**Gabra5 (Gamma-aminobutyric acid receptor subunit alpha-5), Mus musculus**

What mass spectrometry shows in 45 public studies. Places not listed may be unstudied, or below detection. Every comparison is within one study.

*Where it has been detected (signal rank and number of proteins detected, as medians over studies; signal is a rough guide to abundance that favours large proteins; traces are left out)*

  tendon	rank 1200 of 2300 (1 study)
  hippocampal neurons	rank 2300 of 7300 (2 studies, 1200 to 3300)
  striatum	rank 2900 of 7800 (1 study)
  hippocampus	rank 2500 of 5400 (20 studies, middle half 1900 to 2700)
  primary neurons	rank 3900 of 9200 (1 study)
  cortical neurons	rank 3500 of 6000 (3 studies, 3000 to 4600)
  hippocampal graft (Homo sapiens with Mus musculus)	rank 4200 of 7600 (1 study)
  prefrontal cortex	rank 4000 of 6400 (1 study)
  brain	rank 4500 of 7700 (8 studies, middle half 3700 to 5400)
  cerebral cortex	rank 4500 of 7000 (3 studies, 2800 to 5800)
  cortex	rank 4400 of 6700 (1 study)

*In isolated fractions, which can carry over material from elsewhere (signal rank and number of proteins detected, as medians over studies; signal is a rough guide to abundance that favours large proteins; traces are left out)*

  hippocampus, synaptosomes	rank 2400 of 8100 (1 study)

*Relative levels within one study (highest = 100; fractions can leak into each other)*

  hippocampus 100, cerebral cortex 46

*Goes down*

  4 weeks vs 1 week of age [brain of C57BL/6J mice]: 1.8x (n=9)

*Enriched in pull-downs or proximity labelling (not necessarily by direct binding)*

  poly-dG pull-down vs poly-dA pull-down [biotin-poly-dG (15-mer) pull-downs from brain lysate of 16-week-old C57BL/6J mice vs biotin-poly-dA (15-mer) pull-downs from brain lysate of 16-week-old C57BL/6J mice]: 16x (n=2)
  PSD95 intrabody-TurboID vs control TurboID, AppNL-G-F mice, 1 month [biotinylated proteins captured from hippocampal CA1 pyramidal neurons of mice]: 2.4x (n=4)
  PSD95 intrabody-TurboID vs control TurboID, wild-type mice, 6 months [biotinylated proteins captured from hippocampal CA1 pyramidal neurons of mice]: 2.5x (n=4)
  PSD95 intrabody-TurboID vs control TurboID, AppNL-G-F mice, 6 months [biotinylated proteins captured from hippocampal CA1 pyramidal neurons of mice]: 2.7x (n=4)
  PSD95-TurboID in stratum oriens vs control TurboID [biotinylated proteins captured from hippocampal CA1 of mice]: 2.3x (n=4); this study has 2 more such comparisons
  anti-α1 IP vs anti-Gria2/3 control IP [immunoprecipitates from mouse hippocampus extract]: 160x (n=4)
  anti-α5 IP vs anti-Gria2/3 control IP [immunoprecipitates from mouse hippocampus extract]: 260x (n=4)
  anti-Neuroligin 2 IP vs anti-Gria2/3 control IP [immunoprecipitates from mouse hippocampus extract]: 23x (n=4)
  anti-α1 IP vs anti-Gria2/3 control IP [immunoprecipitates from mouse olfactory bulb extract]: 25x (n=4)
  anti-α5 IP vs anti-Gria2/3 control IP [immunoprecipitates from mouse olfactory bulb extract]: 140x (n=4)
  anti-Neuroligin 2 IP vs anti-Gria2/3 control IP [immunoprecipitates from mouse olfactory bulb extract]: 16x (n=4)

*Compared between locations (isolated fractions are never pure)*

  brain capillary fraction vs whole brain lysate [Mus musculus]: quantified only in whole brain (n=4)
  cerebellum vs hippocampus, males [Mus musculus synaptic membranes]: quantified only in hippocampus male (n=4)